# Homo sapiens Zinc finger CCCH domain-containing protein 3 (ZC3H3)

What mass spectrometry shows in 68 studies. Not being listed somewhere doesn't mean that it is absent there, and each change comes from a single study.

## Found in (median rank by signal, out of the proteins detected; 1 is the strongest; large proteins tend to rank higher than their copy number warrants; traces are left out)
- RC-K8 cells	rank 2700 of 7800 (1 study)
- OCI-Ly1 cells	rank 2900 of 7900 (1 study)
- nasal epithelium ALI culture	rank 2600 of 4300 (1 study)
- nasal epithelium ALI culture (Homo sapiens with Severe acute respiratory syndrome coronavirus 2)	rank 2600 of 4300 (1 study)
- Flp-In T-REx 293 cells	rank 3700 of 8300 (1 study)
- embryoid bodies	rank 3500 of 7200 (1 study)
- D283 Med cells	rank 4000 of 9600 (1 study)
- LPS141 cells	rank 3400 of 6600 (1 study)
- LS1034 cells	rank 4100 of 7900 (1 study)
- K562 cells	rank 4100 of 7800 (2 studies, 3400 to 4900)
- induced pluripotent stem cells	rank 4200 of 7800 (3 studies, 3600 to 6700)
- OVCAR-8 cells	rank 3900 of 6600 (1 study)
- foreskin fibroblasts	rank 4100 of 7200 (1 study)
- JJN-3 cells	rank 4700 of 8400 (1 study)
- HCT116 cells	rank 5300 of 11000 (1 study)
- LS180 cells	rank 5400 of 11000 (1 study)
- HT-29 cells	rank 4300 of 6800 (1 study)
- MCF7 cells	rank 4700 of 8200 (2 studies, 4200 to 5300)
- KBM-7 cells	rank 4600 of 7500 (1 study)
- mesenchymal stem cells	rank 4600 of 6800 (1 study)
- 22Rv1 cells	rank 4800 of 7300 (1 study)
- AsPC-1 cells	rank 4600 of 6700 (1 study)
- SEM cells	rank 5000 of 8100 (1 study)
- BLM cells	rank 4900 of 7700 (1 study)
- HEK293 cells	rank 5600 of 9800 (2 studies, 4600 to 6600)
- RKO cells	rank 4800 of 7300 (3 studies, 2800 to 5000)
- NCI-H1568 cells	rank 4800 of 7200 (1 study)
- NCI-H2030 cells	rank 5300 of 7900 (1 study)
- U2OS cells	rank 5200 of 7400 (1 study)
- NCI-H929 cells	rank 5700 of 8500 (1 study)
- 1321N1 cells	rank 6800 of 11000 (1 study)
- SK-MEL-28 cells	rank 7100 of 11000 (1 study)
- Huh7 cells	rank 7400 of 11000 (1 study)

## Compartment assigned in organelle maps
- nucleus	U2OS cells, NCI-H1568 cells, NCI-H1975 cells, NCI-H2009 cells
- nucleus, including nucleolus	HCC827 cells, NCI-H322 cells

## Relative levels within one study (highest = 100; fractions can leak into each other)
- HCC1937 cells 100, BT-549 cells 65, HCC1187 cells 57, MCF7 cells 55, down to HCC1954 cells 40
- HCC1143 cells 100, MCF7 cells 86, SUM149PT cells 70, MDA-MB-157 cells 66, down to HCC38 cells 57
- HCC1599 cells 100, HCC1937 cells 99, SUM185PE cells 80, BT-549 cells 74, down to MDA-MB-231 cells 53
- RKO cells 100, induced pluripotent stem cells 62, HT-29 cells 53

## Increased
- ancestral SARS-CoV-2 (7 days) vs UV-inactivated ancestral virus, in human Calu-3 lung adenocarcinoma cells: 1.3-fold (n=3)
- WEHI-092 (10 µM, 6 h) vs DMSO, in human DLD-1 colorectal cancer cells: 2.1-fold (n=5)
- WEHI-092 (6 h) vs DMSO, in human DLD-1 colorectal adenocarcinoma cells: 2.1-fold (n=5)
- MLN4924 (2 µM, 24 h) vs DMSO, in human HEK293T cells: 1.5-fold (n=3)
- MG132 vs DMSO in complete medium, in human HEK293T cells: 1.9-fold (n=4)
- MLN4924 vs DMSO in complete medium, in human HEK293T cells: 1.7-fold (n=4)
- MG132 (from 2 h after infection) vs no MG132, in vaccinia virus infection at 12 h, in human HFFF-TERT fibroblasts: 1.8-fold (n=3)
- 8 uM Bortezomib (4 h) vs untreated, proliferative cells, in human IMR90 lung fibroblasts: 1.6-fold (n=4)
- 8 uM Bortezomib (4 h) vs untreated, senescent cells, in human IMR90 lung fibroblasts: 1.6-fold (n=4)
- erdafitinib-resistant vs parental, in human JMSU1 bladder cancer cells: 1.5-fold (n=3)
- squamous cell carcinoma vs adenocarcinoma, in early-stage non-small cell lung cancer tumours: 1.4-fold (n=32)
- large cell neuroendocrine carcinoma vs adenocarcinoma, in early-stage non-small cell lung cancer tumours: 1.3-fold (n=10)
- doxycycline-induced CDS2 knockout vs DMSO vehicle, in human MP41 uveal melanoma cells expressing Cas9 with a doxycycline-inducible CDS2 sgRNA: 1.4-fold (n=3)
- doxycycline-induced EWSR1-FLI1 knockdown vs untreated, in human RD-ES Ewing sarcoma cells with doxycycline-inducible EWSR1-FLI1 shRNA: 1.7-fold (n=3)

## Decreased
- EBV infection (4 days) vs uninfected, in primary B cells isolated from human peripheral blood and cultured: 1.3-fold (n=3)
- EBV infection (7 days) vs uninfected, in primary B cells isolated from human peripheral blood and cultured: 1.4-fold (n=3)
- auxin-induced UPF1 depletion (18 h) vs DMSO, in human HCT116 cells with auxin-inducible degron-tagged UPF1: 1.5-fold (n=5)
- auxin-induced UPF1 depletion (24 h) vs DMSO, in human HCT116 cells with auxin-inducible degron-tagged UPF1: 1.9-fold (n=4)
- hypoxia (1% O2, 1 week) vs normoxia (21% O2), in human HEK293 wild-type cells: 1.6-fold (n=3)
- acetaminophen vs DMSO vehicle, in human HepG2 hepatoma cells: 2.1-fold (n=3)
- induced hepatocytes vs iPSCs, both control, in induced hepatocytes differentiated from human iPSCs in culture vs human induced pluripotent stem cells: quantified only in iPSC control (n=5)
- day 4 vs day 0 of neuronal differentiation, in H9 human embryonic stem cells differentiating into induced neurons by NGN2 induction: 1.4-fold (n=2)
- day 8 vs day 0 of neuronal differentiation, in H9 human embryonic stem cells differentiating into induced neurons by NGN2 induction: 1.7-fold (n=2)
- day 10 vs day 0 of neuronal differentiation, in H9 human embryonic stem cells differentiating into induced neurons by NGN2 induction: 1.9-fold (n=2)
- day 12 vs day 0 of neuronal differentiation, in H9 human embryonic stem cells differentiating into induced neurons by NGN2 induction: 1.5-fold (n=2)
- day 7 of neuronal induction vs undifferentiated iPSCs, in human iPSC-derived cells carrying doxycycline-inducible NGN2, cultured feeder-free: 2.2-fold (n=3)
- day 14 of neuronal induction vs undifferentiated iPSCs, in human iPSC-derived cells carrying doxycycline-inducible NGN2, cultured feeder-free: 2-fold (n=3)
- day 17 of differentiation vs day 0, in human induced pluripotent stem cells differentiated into keratinocytes in culture: 2.8-fold (n=5)
- day 3 of neuronal differentiation vs undifferentiated iPSCs, in human KOLF2.1J iPSCs differentiated into neurons in culture: 2.2-fold (n=5)
- day 7 of neuronal differentiation vs undifferentiated iPSCs, in human KOLF2.1J iPSCs differentiated into neurons in culture: 3.5-fold (n=5)
- day 21 of differentiation vs day 0 iPSCs, in human Ff-I01 iPSCs differentiated into hepatocyte-like cells in 2D culture: 2.1-fold (n=3)
- STARD7 shRNA knockdown vs control shRNA, in human MCF7 breast cancer cells: 2.2-fold (n=3)
- palbociclib (7 days) vs DMSO, in serum-containing medium, in human MDA-MB-231 breast cancer cells: 1.4-fold (n=2)
- 500 nM brequinar (7 days) vs DMSO, in human PaTu-8902 pancreatic cancer cells: 2.8-fold (n=3)
- 5 uM brequinar (7 days) vs DMSO, in human PaTu-8902 pancreatic cancer cells: 3.1-fold (n=3)
- 500 nM brequinar (24 h) vs DMSO, in human PaTu-8988T pancreatic cancer cells: 1.4-fold (n=3)
- 5 uM brequinar (24 h) vs DMSO, in human PaTu-8988T pancreatic cancer cells: 1.5-fold (n=3)
- hypoxia vs normoxia, both at pH 7.4, in human SW1222 colorectal cancer cells: 2.4-fold (n=3)
- MVA infection (12 h) vs mock-infected (12 h), in PMA-differentiated human THP-1 macrophages: 1.6-fold (n=2)
- MVA infection with cytosine arabinoside (12 h) vs mock-infected (12 h), in PMA-differentiated human THP-1 macrophages: 1.6-fold (n=2)

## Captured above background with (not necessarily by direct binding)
- anti-IGF2BP3 pull-down vs control IgG, tunicamycin, in anti-IGF2BP3 or control IgG immunoprecipitates from human HCT116 cells: 20-fold (n=3)
- BioID-Myc-EYA4 pull-down vs BioID-Myc alone, in streptavidin pull-downs of biotinylated proteins from human HEK293T cells expressing BioID-Myc constructs: 32-fold (n=4)
- HBc-HA pull-down vs empty vector control pull-down, in anti-HA pull-downs from human HepG2-NTCP cells transfected with empty vector or HA-tagged hepatitis B virus core protein: quantified only in HBc-HA (n=3)

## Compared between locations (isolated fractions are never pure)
- RKO cells vs iPSCs, in Homo sapiens: 1.6-fold higher (n=3)

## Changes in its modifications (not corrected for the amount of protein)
- S320 phosphorylation (Q8IXZ2): 30 min anti-IgM stimulation vs unstimulated, both with DMSO solvent, in human BL-2 Burkitt lymphoma cells: 1.5-fold lower (n=2)
- S383 phosphorylation (Q8IXZ2): 30 min anti-IgM stimulation vs unstimulated, both with DMSO solvent, in human BL-2 Burkitt lymphoma cells: 3.5-fold higher (n=2)
- S383 phosphorylation (Q8IXZ2): 10% serum (10 min) vs untreated, in human BT-474 cells: 2-fold higher (n=4)
- S383 phosphorylation (Q8IXZ2): 10% serum (10 min) vs untreated, in human cardiac myocytes (HCM) in culture: 2.6-fold higher (n=4)
- S383 phosphorylation (Q8IXZ2): 10% serum (10 min) vs untreated, in human DLD-1 cells: 2.4-fold higher (n=4)
- S383 phosphorylation (Q8IXZ2): 10% serum (10 min) vs untreated, in human HaCaT cells: 1.7-fold higher (n=4)
- S383 phosphorylation (Q8IXZ2): USP7 inhibitor (2 h) vs untreated, in human retinal pigment epithelial cells: 1.4-fold higher (n=3)
- S383 phosphorylation (Q8IXZ2): USP7 inhibitor (4 h) vs untreated, in human retinal pigment epithelial cells: 1.4-fold higher (n=2)
- S383 phosphorylation (Q8IXZ2): DYRK1B-SFB overexpression (doxycycline, 36 h) vs DYRK1B control line, in human RPE1 epithelial cells: 2.2-fold higher (n=2)
- S408 phosphorylation (Q8IXZ2): hypoxia and glucose deprivation vs normoxia and glucose-replete, in human 5637 bladder cancer cells: 2.6-fold lower (n=3)
- S408 phosphorylation (Q8IXZ2): 10% serum (10 min) vs untreated, in human cardiac myocytes (HCM) in culture: 1.6-fold higher (n=4)
- S408 phosphorylation (Q8IXZ2): cisplatin for 24 h vs untreated, V5 control cells, in human OVCAR5 ovarian cancer cells: 2.4-fold lower (n=4)
- S465 phosphorylation (Q8IXZ2): vvDD-IL2 vaccinia virus infection vs mock, in human PANC-1 pancreatic carcinoma cells: 1.8-fold lower (n=4)
- S465 phosphorylation (Q8IXZ2): copanlisib (24 h) vs vehicle control (24 h), in human pancreatic ductal adenocarcinoma cells: 1.9-fold lower (n=3)
- S465 phosphorylation (Q8IXZ2): copanlisib plus subasumstat (24 h) vs vehicle control (24 h), in human pancreatic ductal adenocarcinoma cells: 1.7-fold lower (n=3)
- S552 phosphorylation (Q8IXZ2): 10% serum (10 min) vs untreated, in human HepG2 cells: 5.6-fold lower (n=4)
- S810 phosphorylation (Q8IXZ2): USP7 inhibitor (2 h) vs untreated, in human retinal pigment epithelial cells: 2.2-fold higher (n=3)
- S810 phosphorylation (Q8IXZ2): USP7 inhibitor (4 h) vs untreated, in human retinal pigment epithelial cells: 3.9-fold higher (n=2)
- S810 phosphorylation (Q8IXZ2): okadaic acid vs untreated, in human retinal pigment epithelial cells: 1.7-fold higher (n=3)
- S864 phosphorylation (Q8IXZ2): 10% serum (10 min) vs untreated, in human cardiac myocytes (HCM) in culture: 2.3-fold lower (n=4)
- S866 phosphorylation (Q8IXZ2): 10% serum (10 min) vs untreated, in human BT-474 cells: 1.7-fold lower (n=4)
- T464 phosphorylation (Q8IXZ2): DYRK1A(WT)-SFB overexpression vs parental, in human RPE-1 retinal pigment epithelial cells: 1.5-fold lower (n=4)
- T464 phosphorylation (Q8IXZ2): kinase-dead DYRK1A(K188R)-SFB vs wild-type DYRK1A-SFB overexpression, in human RPE-1 retinal pigment epithelial cells: 1.5-fold higher (n=4)